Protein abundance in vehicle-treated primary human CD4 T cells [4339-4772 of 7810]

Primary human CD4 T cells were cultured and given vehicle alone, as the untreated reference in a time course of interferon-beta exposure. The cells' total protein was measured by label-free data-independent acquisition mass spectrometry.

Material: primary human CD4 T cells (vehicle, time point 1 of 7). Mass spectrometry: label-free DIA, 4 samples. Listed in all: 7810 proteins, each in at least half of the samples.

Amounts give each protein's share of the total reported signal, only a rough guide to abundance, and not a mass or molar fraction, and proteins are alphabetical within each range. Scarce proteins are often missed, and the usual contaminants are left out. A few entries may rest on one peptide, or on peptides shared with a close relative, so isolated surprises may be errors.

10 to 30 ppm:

| Gene name | Accession |
| --- | --- |
| ABT1 | Q9ULW3 |
| ACP2 | P11117 |
| ACTR5 | Q9H9F9 |
| AFG2B | Q9BVQ7 |
| AFTPH | Q6ULP2 |
| AK6 | Q9Y3D8 |
| AKAP11 | Q9UKA4 |
| AKT2 | P31751 |
| ALCAM | Q13740 |
| ALKBH3 | Q96Q83 |
| ANKH | Q9HCJ1 |
| AP5Z1 | O43299 |
| APAF1 | O14727 |
| APBA2 | Q99767 |
| ARFIP2 | P53365 |
| ARID3A | Q99856 |
| ARL8B | Q9NVJ2 |
| ARMH3 | Q5T2E6 |
| ASH1L | Q9NR48 |
| ATE1 | O95260 |
| ATL2 | Q8NHH9 |
| ATP11B | Q9Y2G3 |
| ATP6V1D | Q9Y5K8 |
| ATPAF1 | Q5TC12 |
| ATXN2 | Q99700 |
| AURKB | Q96GD4 |
| BCKDK | O14874 |
| BCL9 | O00512 |
| BCL9L | Q86UU0 |
| BCR | P11274 |
| BCS1L | Q9Y276 |
| BECN1 | Q14457 |
| BLOC1S2 | Q6QNY1 |
| BORCS7 | Q96B45 |
| BORCS8 | Q96FH0 |
| BRAP | Q7Z569 |
| BRD7 | Q9NPI1 |
| BRPF3 | Q9ULD4 |
| BTG1 | P62324 |
| C17orf75 | Q9HAS0 |
| CANT1 | Q8WVQ1 |
| CARD8 | Q9Y2G2 |
| CARNMT1 | Q8N4J0 |
| CCNB1 | P14635 |
| CCND3 | P30281 |
| CCNT1 | O60563 |
| CD226 | Q15762 |
| CD320 | Q9NPF0 |
| CD96 | P40200 |
| CDCA5 | Q96FF9 |
| CDK12 | Q9NYV4 |
| CDK7 | P50613 |
| CDYL | Q9Y232 |
| CEACAM1 | P13688 |
| CELF1 | Q92879 |
| CENPI | Q92674 |
| CEP170 | Q5SW79 |
| CEP192 | Q8TEP8 |
| CEP250 | Q9BV73 |
| CHAC2 | Q8WUX2 |
| CHCHD5 | Q9BSY4 |
| CHD7 | Q9P2D1 |
| CHD8 | Q9HCK8 |
| CHEK1 | O14757 |
| CHEK2 | O96017 |
| CIT | O14578 |
| CKAP2 | Q8WWK9 |
| CLEC2D | Q9UHP7 |
| CLK3 | P49761 |
| CLYBL | Q8N0X4 |
| CMTM3 | Q96MX0 |
| CNK3/IPCEF1 | G9CGD6 |
| CNOT10 | Q9H9A5 |
| CNOT4 | O95628 |
| COG6 | Q9Y2V7 |
| COMMD1 | Q8N668 |
| COMMD7 | Q86VX2 |
| COMMD9 | Q9P000 |
| COPS7A | Q9UBW8 |
| COX7A2L | O14548 |
| COX7C | P15954 |
| CPT2 | P23786 |
| CREBBP | Q92793 |
| CTDSP1 | Q9GZU7 |
| CTNNA1 | P35221 |
| CTU2 | Q2VPK5 |
| CYTIP | O60759 |
| DCP2 | Q8IU60 |
| DCTN5 | Q9BTE1 |
| DDAH2 | O95865 |
| DDX10 | Q13206 |
| DDX28 | Q9NUL7 |
| DDX51 | Q8N8A6 |
| DGKE | P52429 |
| DGUOK | Q16854 |
| DHX29 | Q7Z478 |
| DHX33 | Q9H6R0 |
| DLG1 | Q12959 |
| DMAC2 | Q9NW81 |
| DMAC2L | Q99766 |
| DNAAF10 | Q96MX6 |
| DNAJC1 | Q96KC8 |
| DNAJC10 | Q8IXB1 |
| DPH2 | Q9BQC3 |
| DSN1 | Q9H410 |
| DST | Q03001 |
| DUS2 | Q9NX74 |
| DVL2 | O14641 |
| DYNLT3 | P51808 |
| ECSIT | Q9BQ95 |
| EEF2K | O00418 |
| EFHD1 | Q9BUP0 |
| EIF4EBP2 | Q13542 |
| ELL | P55199 |
| ELOVL5 | Q9NYP7 |
| EMC10 | Q5UCC4 |
| EPB41L3 | Q9Y2J2 |
| ERCC3 | P19447 |
| ERCC6L | Q2NKX8 |
| ERN1 | O75460 |
| ETS1 | P14921 |
| EXOC1 | Q9NV70 |
| FAM168A | Q92567 |
| FAM3C | Q92520 |
| FBXL18 | Q96ME1 |
| FLVCR1 | Q9Y5Y0 |
| FMC1 | Q96HJ9 |
| FOXP1 | Q9H334 |
| FOXP3 | Q9BZS1 |
| GABARAP | O95166 |
| GALC | P54803 |
| GALNT1 | Q10472 |
| GALT | P07902 |
| GCAT | O75600 |
| GCC2 | Q8IWJ2 |
| GEMIN4 | P57678 |
| GEMIN7 | Q9H840 |
| GGA1 | Q9UJY5 |
| GGPS1 | O95749 |
| GMNN | O75496 |
| GNA15 | P30679 |
| GON4L | Q3T8J9 |
| GRAMD1A | Q96CP6 |
| GSN | P06396 |
| GSTZ1 | O43708 |
| GTF2E2 | P29084 |
| GTF2H4 | Q92759 |
| GTPBP10 | A4D1E9 |
| GTPBP2 | Q9BX10 |
| GTPBP6 | O43824 |
| HABP2 | Q14520 |
| HACL1 | Q9UJ83 |
| HAUS1 | Q96CS2 |
| HAUS3 | Q68CZ6 |
| HAUS8 | Q9BT25 |
| HAX1 | O00165 |
| HDAC3 | O15379 |
| HIC1 | Q14526 |
| IBA57 | Q5T440 |
| IFIT5 | Q13325 |
| IGSF8 | Q969P0 |
| IL3RA | P26951 |
| IMP4 | Q96G21 |
| INO80C | Q6PI98 |
| INPP1 | P49441 |
| INPP5B | P32019 |
| INTS7 | Q9NVH2 |
| INTS8 | Q75QN2 |
| IQSEC1 | Q6DN90 |
| IRF2 | P14316 |
| ITGAX | P20702 |
| JUNB | P17275 |
| KCTD5 | Q9NXV2 |
| KEAP1 | Q14145 |
| KHDC4 | Q7Z7F0 |
| KLHDC4 | Q8TBB5 |
| KMT2A | Q03164 |
| KRTCAP2 | Q8N6L1 |
| KTI12 | Q96EK9 |
| LAPTM5 | Q13571 |
| LAT2 | Q9GZY6 |
| LENG1 | Q96BZ8 |
| LENG8 | Q96PV6 |
| LETMD1 | Q6P1Q0 |
| LGMN | Q99538 |
| LIN9 | Q5TKA1 |
| LIPA | P38571 |
| LIPT2 | A6NK58 |
| LLGL1 | Q15334 |
| LPGAT1 | Q92604 |
| LRCH3 | Q96II8 |
| LRRC20 | Q8TCA0 |
| LSM1 | O15116 |
| LTV1 | Q96GA3 |
| LY75 | O60449 |
| LYPLA2 | O95372 |
| MACO1 | Q8N5G2 |
| MAP3K4 | Q9Y6R4 |
| MAP7D3 | Q8IWC1 |
| MAPK10 | P53779 |
| MAPKAPK2 | P49137 |
| MAZ | P56270 |
| MED24 | O75448 |
| MED29 | Q9NX70 |
| METTL15 | A6NJ78 |
| METTL21A | Q8WXB1 |
| METTL2B | Q6P1Q9 |
| MFSD5 | Q6N075 |
| MGAT4A | Q9UM21 |
| MGRN1 | O60291 |
| Mgu | P10746 |
| MLF2 | Q15773 |
| MMAA | Q8IVH4 |
| MMADHC | Q9H3L0 |
| MMS22L | Q6ZRQ5 |
| MND1 | Q9BWT6 |
| MORF4L1 | Q9UBU8 |
| MORF4L2 | Q15014 |
| MPRIP | Q6WCQ1 |
| MRM1 | Q6IN84 |
| MRPS14 | O60783 |
| MRPS17 | Q9Y2R5 |
| MRPS28 | Q9Y2Q9 |
| MTCH1 | Q9NZJ7 |
| MTHFR | P42898 |
| MTMR12 | Q9C0I1 |
| MTPAP | Q9NVV4 |
| MUC1 | P15941 |
| MYH14 | Q7Z406 |
| MZT2A | Q6P582 |
| N4BP1 | O75113 |
| NAA40 | Q86UY6 |
| NAF1 | Q96HR8 |
| NAPSA | O96009 |
| NARS2 | Q96I59 |
| NDOR1 | Q9UHB4 |
| NDUFAF4 | Q9P032 |
| NDUFB7 | P17568 |
| NEDD1 | Q8NHV4 |
| NEDD4L | Q96PU5 |
| NEMF | O60524 |
| NFS1 | Q9Y697 |
| NHEJ1 | Q9H9Q4 |
| NISCH | Q9Y2I1 |
| NOL10 | Q9BSC4 |
| NOL8 | Q76FK4 |
| NSMCE2 | Q96MF7 |
| NSUN5P2 | Q63ZY6 |
| NUDT14 | O95848 |
| NUDT22 | Q9BRQ3 |
| ORC5 | O43913 |
| ORMDL1 | Q9P0S3 |
| OS9 | Q13438 |
| OTUD6B | Q8N6M0 |
| PANK2 | Q9BZ23 |
| PAPOLG | Q9BWT3 |
| PARG | Q86W56 |
| PAXIP1 | Q6ZW49 |
| PFKFB3 | Q16875 |
| PFKFB4 | Q16877 |
| PGGHG | Q32M88 |
| PHF8 | Q9UPP1 |
| PHKA2 | P46019 |
| PIGG | Q5H8A4 |
| PIP4K2C | Q8TBX8 |
| PIP4P1 | Q86T03 |
| PLOD3 | O60568 |
| PLS1 | Q14651 |
| PMS2 | P54278 |
| POGLUT3 | Q7Z4H8 |
| POLG | P54098 |
| POLR1D | P0DPB6 |
| POLR1E | Q9GZS1 |
| POMP | Q9Y244 |
| POP5 | Q969H6 |
| POP7 | O75817 |
| POTEJ | P0CG39 |
| PPBP | P02775 |
| PPFIA2 | O75334 |
| PRCP | P42785 |
| PRDM10 | Q9NQV6 |
| PRKAB1 | Q9Y478 |
| PRKAG2 | Q9UGJ0 |
| PRMT3 | O60678 |
| PROSER1 | Q86XN7 |
| PRPF18 | Q99633 |
| PRPF39 | Q86UA1 |
| PRXL2A | Q9BRX8 |
| PTGR3 | Q8N4Q0 |
| PTMS | P20962 |
| PTPMT1 | Q8WUK0 |
| PTPN22 | Q9Y2R2 |
| PUM3 | Q15397 |
| PXK | Q7Z7A4 |
| R3HDM1 | Q15032 |
| RAB19 | A4D1S5 |
| RAB37 | Q96AX2 |
| RAB9A | P51151 |
| RABEPK | Q7Z6M1 |
| RABGGTB | P53611 |
| RAD54L2 | Q9Y4B4 |
| RALGAPA2 | Q2PPJ7 |
| RAMAC | Q9BTL3 |
| RANGRF | Q9HD47 |
| RAP2C | Q9Y3L5 |
| RBIS | Q8N0T1 |
| RBM12B | Q8IXT5 |
| RBM38 | Q9H0Z9 |
| REEP4 | Q9H6H4 |
| RERE | Q9P2R6 |
| RFXAP | O00287 |
| RHOF | Q9HBH0 |
| RIMOC1 | A6NDU8 |
| RINL | Q6ZS11 |
| RIOK2 | Q9BVS4 |
| RIOK3 | O14730 |
| RNF14 | Q9UBS8 |
| RNF2 | Q99496 |
| RNF220 | Q5VTB9 |
| RPS6KA5 | O75582 |
| RRAS | P10301 |
| RSBN1 | Q5VWQ0 |
| RSBN1L | Q6PCB5 |
| RSL24D1 | Q9UHA3 |
| RXRB | P28702 |
| SAP130 | Q9H0E3 |
| SCD | O00767 |
| SEMA4A | Q9H3S1 |
| SEPSECS | Q9HD40 |
| SESN2 | P58004 |
| SFN | P31947 |
| SHCBP1 | Q8NEM2 |
| SIK3 | Q9Y2K2 |
| SLA2 | Q9H6Q3 |
| SLC12A9 | Q9BXP2 |
| SLC25A33 | Q9BSK2 |
| SLC29A1 | Q99808 |
| SLC38A5 | Q8WUX1 |
| SLC39A10 | Q9ULF5 |
| SLC39A7 | Q92504 |
| SLC4A2 | P04920 |
| SLC66A3 | Q8N755 |
| SLC6A6 | P31641 |
| SLC7A6OS | Q96CW6 |
| SMAD4 | Q13485 |
| SNAP47 | Q5SQN1 |
| SNTB2 | Q13425 |
| SNX8 | Q9Y5X2 |
| SP4 | Q02446 |
| SRF | P11831 |
| SRGAP2 | O75044 |
| STK17A | Q9UEE5 |
| STK38L | Q9Y2H1 |
| STX11 | O75558 |
| SUV39H1 | O43463 |
| SUZ12 | Q15022 |
| SYTL2 | Q9HCH5 |
| TAB2 | Q9NYJ8 |
| TADA1 | Q96BN2 |
| TAF12 | Q16514 |
| TAF3 | Q5VWG9 |
| TAF8 | Q7Z7C8 |
| TANGO2 | Q6ICL3 |
| TARBP2 | Q15633 |
| TBC1D10A | Q9BXI6 |
| TBC1D25 | Q3MII6 |
| TBP | P20226 |
| TBPL1 | P62380 |
| TCF20 | Q9UGU0 |
| TDRD3 | Q9H7E2 |
| TECPR1 | Q7Z6L1 |
| TEX30 | Q5JUR7 |
| TFPT | P0C1Z6 |
| TGOLN2 | O43493 |
| THADA | Q6YHU6 |
| THAP12 | O43422 |
| TIAM1 | Q13009 |
| TMBIM1 | Q969X1 |
| TMC6 | Q7Z403 |
| TMEM179B | Q7Z7N9 |
| TMEM263 | Q8WUH6 |
| TMEM41A | Q96HV5 |
| TMPPE | Q6ZT21 |
| TNFRSF4 | P43489 |
| TNFSF10 | P50591 |
| TNRC6B | Q9UPQ9 |
| TRAM1 | Q15629 |
| TRBV10-3 | A0A0K0K1G6 |
| TRIM24 | O15164 |
| TRIM47 | Q96LD4 |
| TRIM5 | Q9C035 |
| TRIM56 | Q9BRZ2 |
| TRIP11 | Q15643 |
| TRIP4 | Q15650 |
| TSEN15 | Q8WW01 |
| TSPAN18 | Q96SJ8 |
| TTC4 | O95801 |
| TTC9C | Q8N5M4 |
| TTI1 | O43156 |
| TTI2 | Q6NXR4 |
| TUBGCP6 | Q96RT7 |
| TXNDC15 | Q96J42 |
| UBAC2 | Q8NBM4 |
| UBASH3B | Q8TF42 |
| UBE2F | Q969M7 |
| UBE2G2 | P60604 |
| UBL3 | O95164 |
| UPRT | Q96BW1 |
| UQCC6 | Q69YU5 |
| UQCRQ | O14949 |
| USP19 | O94966 |
| USP25 | Q9UHP3 |
| USP28 | Q96RU2 |
| UTP23 | Q9BRU9 |
| VAMP7 | P51809 |
| VARS2 | Q5ST30 |
| VMA12 | Q8N511 |
| VPS53 | Q5VIR6 |
| WBP4 | O75554 |
| WDR70 | Q9NW82 |
| WDR76 | Q9H967 |
| WIZ | O95785 |
| WRAP53 | Q9BUR4 |
| YEATS4 | O95619 |
| YRDC | Q86U90 |
| ZC3H12D | A2A288 |
| ZGPAT | Q8N5A5 |
| ZMIZ1 | Q9ULJ6 |
| ZMYM3 | Q14202 |
| ZNF22 | P17026 |
| ZNF695 | Q8IW36 |
| ZNFX1 | Q9P2E3 |
| ZNHIT3 | Q15649 |
| ZWINT | O95229 |